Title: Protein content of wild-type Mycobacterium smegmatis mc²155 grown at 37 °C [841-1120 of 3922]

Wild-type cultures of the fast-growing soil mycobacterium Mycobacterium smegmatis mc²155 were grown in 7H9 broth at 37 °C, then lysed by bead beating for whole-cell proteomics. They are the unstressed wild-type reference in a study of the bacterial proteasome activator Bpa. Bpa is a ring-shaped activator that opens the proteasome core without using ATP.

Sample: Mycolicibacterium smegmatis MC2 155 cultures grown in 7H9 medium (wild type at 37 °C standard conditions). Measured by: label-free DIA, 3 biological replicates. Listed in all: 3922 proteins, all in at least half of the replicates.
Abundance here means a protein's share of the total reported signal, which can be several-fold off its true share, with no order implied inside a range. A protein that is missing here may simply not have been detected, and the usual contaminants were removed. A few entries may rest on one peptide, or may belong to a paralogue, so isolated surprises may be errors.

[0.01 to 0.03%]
gene,accession,protein_name
A0QUE0,A0QUE0,DNA helicase
acpS,A0R1H6,Holo-[acyl-carrier-protein] synthase
araB,A0QT51,Ribulokinase
argH,A0QYS5,Argininosuccinate lyase
aroQ,A0QTQ0,3-dehydroquinate dehydratase
azoR,A0QXP9,FMN-dependent NADH-azoreductase
bioD,A0QX66,ATP-dependent dethiobiotin synthetase BioD
coaA,A0R2V9,Pantothenate kinase
coaD,A0QV16,Phosphopantetheine adenylyltransferase
cobA,A0QVL7,Uroporphyrin-III C-methyltransferase
cobN,A0QZ17,"Cobaltochelatase, CobN subunit"
cysM,A0R1X2,Cysteine synthase B
dapF,A0QVY0,Diaminopimelate epimerase
dprE1,A0R607,Decaprenylphosphoryl-beta-D-ribose oxidase
dthD,A0QYC2,D-threitol dehydrogenase
dxs,A0QW19,1-deoxy-D-xylulose-5-phosphate synthase
eda,A0QP88,2-dehydro-3-deoxyphosphogluconate aldolase/4-hydroxy-2-oxoglutarate aldolase
ehuB,A0R373,Ectoine/hydroxyectoine ABC transporter solute-binding protein
eltD,A0QXD8,Erythritol/L-threitol dehydrogenase
ENSEMBL:ENSBTAP00000032840,ENSEMBL:ENSBTAP00000032840,"taurus) similar to apolipoprotein B, partial"
fabG,A0QUH2,3-oxoacyl-(Acyl-carrier-protein) reductase
fadD28,Q2M5K3,Acyl-CoA synthase
fbiA,A0QTG2,Phosphoenolpyruvate transferase
folK,A0R584,2-amino-4-hydroxy-6-hydroxymethyldihydropteridine pyrophosphokinase
ftsH,A0R588,ATP-dependent zinc metalloprotease FtsH
gabT,A0R6V5,4-aminobutyrate transaminase
glgC,A0R2E1,Glucose-1-phosphate adenylyltransferase
gtf1,A0QPG4,Glycosyl transferase
hisH,A0QX84,Imidazole glycerol phosphate synthase subunit HisH
hypC,A0QUN8,Hydrogenase assembly chaperone HypC/HupF
ispH,A0R2T2,4-hydroxy-3-methylbut-2-enyl diphosphate reductase
katA,A0R5L3,Catalase KatA
lexA,A0QVY5,LexA repressor
ltaE,A0R0N9,"L-threonine aldolase, low-specificity"
mazG,A0R3C4,Nucleoside triphosphate pyrophosphohydrolase
menD,A0QRG5,2-succinyl-5-enolpyruvyl-6-hydroxy-3-cyclohexene-1-carboxylate synthase
mfd,A0R3C5,Transcription-repair-coupling factor
mshD,A4ZHT6,Mycothiol acetyltransferase
MSMEG_0092,A0QNM0,Probable transcriptional regulatory protein
MSMEG_0114,A0QNP2,"Extracellular solute-binding protein, family protein 3"
MSMEG_0187,A0QNW6,Acetyltransferase
MSMEG_0230,A0QP07,CopY family transcriptional regulator
MSMEG_0251,A0QP28,NYN domain-containing protein
MSMEG_0282,A0QP59,Ethyl tert-butyl ether degradation protein EthD
MSMEG_0361,A0QPD6,Glycosyl hydrolase family protein 3
MSMEG_0371,A0QPE6,MaoC like domain protein
MSMEG_0445,A0QPM0,Amidohydrolase family protein
MSMEG_0451,A0QPM6,"Oxidoreductase, FAD-linked"
MSMEG_0455,A0QPN0,Aldehyde dehydrogenase
MSMEG_0599,A0QQ22,Acyl-CoA synthase
MSMEG_0603,A0QQ26,Putative acyl-CoA dehydrogenase
MSMEG_0628,A0QQ51,Amidohydrolase family protein
MSMEG_0629,A0QQ52,Trans-aconitate 2-methyltransferase
MSMEG_0633,A0QQ56,PAP2 superfamily protein
MSMEG_0636,A0QQ58,SnoaL-like domain-containing protein
MSMEG_0690,A0QQB0,Iron-sulfur cluster-binding protein
MSMEG_0695,A0QQB4,Isoniazid inductible protein IniA
MSMEG_0760,A0QQH8,Thioesterase family protein
MSMEG_0761,A0QQH9,Conserved domain protein
MSMEG_0762,A0QQI0,Cytochrome P450 FAS1
MSMEG_0859,A0QQS3,"Transcriptional regulator, TetR family protein"
MSMEG_0862,A0QQS7,Molybdopterin biosynthesis protein MoeA
MSMEG_0882,A0QQU7,Uncharacterized protein
MSMEG_0887,A0QQV2,Chorismate synthase
MSMEG_0897,A0QQW2,Four-carbon acid sugar kinase family protein
MSMEG_0899,A0QQW4,Prolyl oligopeptidase family protein
MSMEG_0901,A0QQW6,DUF779 domain-containing protein
MSMEG_0916,A0QQY1,"Transcriptional regulator, TetR family protein"
MSMEG_0924,A0QQY9,"Hydrolase, carbon-nitrogen family protein"
MSMEG_0983,A0QR48,Two-component system response regulator
MSMEG_1052,A0QRB1,Amino acid carrier protein
MSMEG_1073,A0QRD2,"Oxidoreductase, short-chain dehydrogenase/reductase family protein"
MSMEG_1131,A0QRI7,Tryptophan-rich sensory protein
MSMEG_1191,A0QRP5,DUF5652 domain-containing protein
MSMEG_1244,A0QRU7,Uncharacterized protein
MSMEG_1255,A0QRV8,DNA helicase
MSMEG_1285,A0QRY7,Tetratricopeptide repeat family protein
MSMEG_1353,A0QS52,ABC1 family protein
MSMEG_1387,A0QS85,Putative acyl-CoA dehydrogenase
MSMEG_1434,A0QSC8,SnoaL-like domain-containing protein
MSMEG_1475,A0QSG9,Luciferase-like domain-containing protein
MSMEG_1547,A0QSP1,Glycerol dehydratase large subunit
MSMEG_1548,A0QSP2,"Propanediol utilization: dehydratase, medium subunit"
MSMEG_1567,A0QSQ8,Alpha/beta hydrolase family protein
MSMEG_1655,A0QSZ4,"Hydrolase, alpha/beta fold family protein, putative"
MSMEG_1703,A0QT41,Amidohydrolase
MSMEG_1739,A0QT74,Enoyl-CoA hydratase/isomerase family protein
MSMEG_1822,A0QTF5,Biotin-[acetyl-CoA-carboxylase] ligase
MSMEG_1823,A0QTF6,TIGR03089 family protein
MSMEG_1873,A0QTK1,dTMP kinase
MSMEG_1917,Q9XCD6,Biotinylated protein TB7.3 homolog
MSMEG_1920,A0QTP8,"Diacylglycerol kinase, catalytic region"
MSMEG_1959,A0QTT7,UPF0182 protein MSMEG_1959/MSMEI_1915
MSMEG_2019,A0QTZ4,Short-chain dehydrogenase/reductase SDR
MSMEG_2037,A0QU11,Luciferase-like domain-containing protein
MSMEG_2073,A0QU46,CAIB/BAIF family protein
MSMEG_2111,A0QU81,Secreted chorismate mutase
MSMEG_2163,A0QUC9,Aldehyde dehydrogenase
MSMEG_2198,A0QUG4,ThiF family protein
MSMEG_2249,A0QUL2,Luciferase-like domain-containing protein
MSMEG_2356,A0QUW1,Acyltransferase
MSMEG_2360,A0QUW5,4-coumarate:CoA ligase
MSMEG_2394,A0QUZ6,Putative cystathionine gamma-synthase
MSMEG_2397,A0QUZ9,"Transcriptional regulatory protein, AsnC family protein"
MSMEG_2410,A0QV12,Putative serine-threonine protein kinase
MSMEG_2417,A0QV19,"Metal-binding protein, possibly nucleic-acid binding protein"
MSMEG_2421,A0QV23,OsmC-like protein
MSMEG_2434,A0QV36,SnoaL-like domain-containing protein
MSMEG_2443,A0QV45,DUF2469 family protein
MSMEG_2475,A0QV76,Putative oxidoreductase YdbC
MSMEG_2516,A0QVB6,Putative oxidoreductase
MSMEG_2648,A0QVP7,Sfp-type phosphopantetheinyl transferase
MSMEG_2739,A0QVY4,LGFP repeat protein
MSMEG_2744,A0QVY9,Thymidylate synthase
MSMEG_2771,A0QW14,TrkA protein
MSMEG_2799,A0QW41,Phospho-2-dehydro-3-deoxyheptonate aldolase
MSMEG_2850,A0QW82,Mycobacterial family protein 11 protein
MSMEG_2897,A0QWC9,CASTOR ACT domain-containing protein
MSMEG_2900,A0QWD3,"2-hydroxy-6-oxo-6-phenylhexa-2,4-dienoate hydrolase"
MSMEG_3020,A0QWQ0,DUF3097 domain-containing protein
MSMEG_3034,A0QWR3,"Metallopeptidase, M24 family protein"
MSMEG_3080,A0QWV8,Putative gluconeogenesis factor
MSMEG_3094,A0QWX1,"Oxidoreductase, zinc-binding dehydrogenase family protein"
MSMEG_3140,A0QX17,"ABC transporter ATP-binding protein, possibly in EF-3 subfamily protein"
MSMEG_3148,A0QX25,DUF58 domain-containing protein
MSMEG_3216,A0QX92,Peroxiredoxin Q
MSMEG_3225,A0QXA1,Ferredoxin-dependent glutamate synthase 1
MSMEG_3238,A0QXB3,3-mercaptopyruvate sulfurtransferase
MSMEG_3250,A0QXC3,"ABC transporter, ATP-binding protein"
MSMEG_3259,A0QXD2,Acyl-CoA dehydrogenase
MSMEG_3278,A0QXF0,DUF385 domain-containing protein
MSMEG_3280,A0QXF3,Polyamine-binding lipoprotein
MSMEG_3309,A0QXI0,Tryptophan synthase
MSMEG_3422,A0QXT8,"D-isomer specific 2-hydroxyacid dehydrogenase, NAD-binding"
MSMEG_3430,A0QXU6,SAM-dependent methyltransferase
MSMEG_3434,A0QXV0,Peptidyl-prolyl cis-trans isomerase
MSMEG_3465,A0QXY1,Acyl-CoA synthase
MSMEG_3478,A0QXZ4,Aminopyrimidine aminohydrolase
MSMEG_3505,A0QY21,6-aminohexanoate-cyclic-dimer hydrolase
MSMEG_3513,A0QY29,Enhanced intracellular survival protein
MSMEG_3514,A0QY30,Uncharacterized protein
MSMEG_3574,A0QY89,TPR domain protein
MSMEG_3596,A0QYB1,ATPase
MSMEG_3663,A0QYH8,Oxidoreductase
MSMEG_3667,A0QYI2,Carboxylic ester hydrolase
MSMEG_3704,A0QYL7,3-alpha-hydroxysteroid dehydrogenase
MSMEG_3766,A0QYS2,Uncharacterized protein
MSMEG_3767,A0QYS3,Acyl-CoA synthase
MSMEG_3872,A0QZ25,Precorrin-8X methylmutase
MSMEG_3945,A0QZ96,Universal stress protein family protein
MSMEG_3950,A0QZA1,Universal stress protein MSMEG_3950/MSMEI_3859
MSMEG_4116,A0QZR0,3-hydroxybutyryl-CoA dehydrogenase
MSMEG_4125,A0QZR9,"Oxidoreductase, short chain dehydrogenase/reductase family protein"
MSMEG_4128,A0QZS2,Methyltransferase type 12 domain-containing protein
MSMEG_4183,A0QZX4,"Phosphoglycolate phosphatase, chromosomal"
MSMEG_4200,A0QZZ1,Peptidase M20
MSMEG_4214,A0R003,Glutamine amidotransferase
MSMEG_4221,A0R010,Polyphenol oxidase
MSMEG_4261,A0R050,Cytochrome bc1 complex cytochrome c subunit
MSMEG_4273,A0R062,Integral membrane protein
MSMEG_4287,A0R076,Integral membrane protein
MSMEG_4302,A0R091,"Adenylate cyclase, putative"
MSMEG_4305,A0R094,Phosphoglycerate mutase
MSMEG_4307,A0R096,GTP cyclohydrolase 1 type 2 homolog
MSMEG_4309,A0R098,Low molecular weight protein-tyrosine-phosphatase
MSMEG_4320,A0R0A7,Alkyl hydroperoxide reductase/ Thiol specific antioxidant/ Mal allergen
MSMEG_4358,A0R0E5,D-beta-hydroxybutyrate dehydrogenase
MSMEG_4381,A0R0G8,Amidase
MSMEG_4399,A0R0I6,Mucin
MSMEG_4463,A0R0P8,CalR5 protein
MSMEG_4537,A0R0X1,Major membrane protein I
MSMEG_4583,A0R114,ATPase associated with various cellular activities
MSMEG_4632,A0R157,Saccharopine dehydrogenase
MSMEG_4687,A0R1B0,Cytosine deaminase
MSMEG_4698,A0R1C1,Thioesterase
MSMEG_4715,A0R1D7,Acyl-CoA dehydrogenase
MSMEG_4730,A0R1F1,Fatty acyl-AMP ligase FadD28 and polyketide synthase
MSMEG_4896,A0R1W4,Non-ribosomal peptide synthetase
MSMEG_5017,A0R280,Lipoprotein
MSMEG_5048,A0R2B0,EcsC protein family protein
MSMEG_5061,A0R2C3,Bacterial extracellular solute-binding protein
MSMEG_5070,A0R2D2,Trypsin
MSMEG_5073,A0R2D5,Putative O-methyltransferase MSMEG_5073/MSMEI_4947
MSMEG_5126,A0R2I4,FO synthase
MSMEG_5136,A0R2J4,Helix-turn-helix motif
MSMEG_5150,A0R2K7,Putative pterin-4-alpha-carbinolamine dehydratase
MSMEG_5156,A0R2L4,"Base excision DNA repair protein, HhH-GPD family protein"
MSMEG_5170,A0R2M8,Pyridoxamine 5'-phosphate oxidase family protein
MSMEG_5198,A0R2Q6,Carnitinyl-CoA dehydratase
MSMEG_5209,A0R2R7,"Hydrolase, alpha/beta fold family protein"
MSMEG_5221,A0R2S9,GCN5-related N-acetyltransferase
MSMEG_5233,A0R2U1,RmlD substrate binding domain superfamily protein
MSMEG_5277,A0R2Y5,Probable enoyl-CoA hydratase
MSMEG_5285,A0R2Z3,"Phospholipase, patatin family protein"
MSMEG_5291,A0R2Z9,Acyl-CoA synthase
MSMEG_5342,A0R348,DUF8129 domain-containing protein
MSMEG_5410,A0R3B3,Radical SAM domain protein
MSMEG_5413,A0R3B6,Exopolyphosphatase
MSMEG_5442,A0R3E3,Glutamate dehydrogenase
MSMEG_5486,A0R3I6,"Peptidase S1 and S6, chymotrypsin/Hap"
MSMEG_5591,A0R3T7,Replication protein
MSMEG_5593,A0R3U0,Pyruvate dehydrogenase
MSMEG_5635,A0R3Y1,Kanamycin biosynthetic protein
MSMEG_5654,A0R3Z8,"Transcriptional regulator, LysR family protein"
MSMEG_5658,A0R403,Epoxide hydrolase
MSMEG_5690,A0R435,Cyclase/dehydrase
MSMEG_5702,A0R447,Molybdenum cofactor synthesis domain protein
MSMEG_5725,A0R470,PLP-dependent aminotransferases
MSMEG_5728,A0R473,Polysaccharide deacetylase family protein
MSMEG_5733,A0R478,Universal stress protein family protein
MSMEG_5784,A0R4C4,Transcriptional regulatory protein
MSMEG_5792,A0R4D2,Peroxynitrite isomerase 2
MSMEG_5795,A0R4D5,4-amino-4-deoxychorismate lyase
MSMEG_5796,A0R4D6,Glycine cleavage T-protein (Aminomethyl transferase)
MSMEG_5885,A0R4M3,Short chain dehydrogenase
MSMEG_5913,A0R4Q1,Dioxygenase
MSMEG_6002,A0R4Z0,"Coenzyme A transferase, subunit A"
MSMEG_6008,A0R4Z5,Acetyl-CoA acetyltransferase
MSMEG_6037,A0R523,"2-hydroxy-6-ketonona-2,4-dienedioic acid hydrolase"
MSMEG_6069,A0R553,CobW/P47K C-domain protein
MSMEG_6088,A0R571,Phosphoglycerate mutase
MSMEG_6090,A0R573,Cobalt transporter subunit (CbtB)
MSMEG_6129,A0R5B1,Histidine kinase/HSP90-like ATPase domain-containing protein
MSMEG_6182,A0R5G4,Transmembrane protein
MSMEG_6195,A0R5H6,Ion-transporting ATPase
MSMEG_6219,A0R5K0,ATPase family protein associated with various cellular activities (AAA)
MSMEG_6283,A0R5R4,FAD binding domain protein
MSMEG_6328,A0R5V7,tRNA adenosine deaminase
MSMEG_6425,A0R650,Rhodanese-like domain protein
MSMEG_6483,A0R6A8,Methyltransferase type 11
MSMEG_6585,A0R6K9,Acyl-CoA dehydrogenase
MSMEG_6595,A0R6L9,Secreted protein
MSMEG_6686,A0R6V6,Glutaryl-CoA dehydrogenase
MSMEG_6733,A0R703,"Hydrolase, carbon-nitrogen family protein"
MSMEG_6741,A0R711,Antar domain protein
MSMEG_6772,A0R742,Homoserine O-acetyltransferase
MSMEG_6913,A0R7H2,Putative transcriptional regulatory protein
MSMEG_6926,A0R7I2,tRNA adenylyltransferase
MSMEG_6939,A0R7J4,Soj family protein
murE,A0R021,"UDP-N-acetylmuramoyl-L-alanyl-D-glutamate--2,6-diaminopimelate ligase"
murG,A0R016,UDP-N-acetylglucosamine--N-acetylmuramyl-(pentapeptide) pyrophosphoryl-undecaprenol N-acetylglucosamine transferase
nadE,A0R143,Glutamine-dependent NAD(+) synthetase
nadK,A0QYQ9,NAD kinase
nth,A0R5G9,Endonuclease III
nucS,A0R1Z0,Endonuclease NucS
otsA,A0R4M9,Trehalose-6-phosphate synthase
pafA,A0QZ42,Pup--protein ligase
panC,A0R580,Pantothenate synthetase
pcaC,A0QQX0,4-carboxymuconolactone decarboxylase domain protein
pheA,A0R643,Prephenate dehydratase
phoH2,A0R2V5,Protein PhoH2
phoU,A0R4B7,Phosphate-specific transport system accessory protein PhoU
pknA,A0QNG2,Serine/threonine protein kinase PknA
prfA,A0R214,Peptide chain release factor 1
proB,A0R148,Glutamate 5-kinase
psd,A0QQS6,Phosphatidylserine decarboxylase proenzyme
purF,A0R4E0,Amidophosphoribosyltransferase
purU,A0QUG6,Formyltetrahydrofolate deformylase
pyrB,A0QWS1,Aspartate carbamoyltransferase catalytic subunit
rbfA,A0QVM8,Ribosome-binding factor A
regX3,Q9F868,Sensory transduction protein RegX3
ribF,A0QVQ2,Riboflavin biosynthesis protein
rimP,A0QVM3,Ribosome maturation factor RimP
rmlA,A0QPF9,Glucose-1-phosphate thymidylyltransferase
rnc,A0QV20,Ribonuclease 3
rpmD,A0QSG7,Large ribosomal subunit protein uL30
rpmI,A0QYU7,Large ribosomal subunit protein bL35
rsfS,A0R111,Ribosomal silencing factor RsfS
rsmH,A0R024,Ribosomal RNA small subunit methyltransferase H
secD,A0QWJ2,Protein translocase subunit SecD
soj,A0QYQ4,SpoOJ regulator protein
sun,A0QWU3,Ribosomal RNA small subunit methyltransferase B
thyA,A0QVR9,Thymidylate synthase
thyX,A0QVT0,Flavin-dependent thymidylate synthase
topoM,A0QPN1,Topoisomerase subunit TopoM
truB,A0QVP8,tRNA pseudouridine synthase B
tsaD,A0QSS1,tRNA N6-adenosine threonylcarbamoyltransferase
uvrB,A0QYX0,UvrABC system protein B
whiB,A0QTP7,Transcriptional regulator WhiB
wrbA,A0QUX9,"NAD(P)H:quinone oxidoreductase, type IV"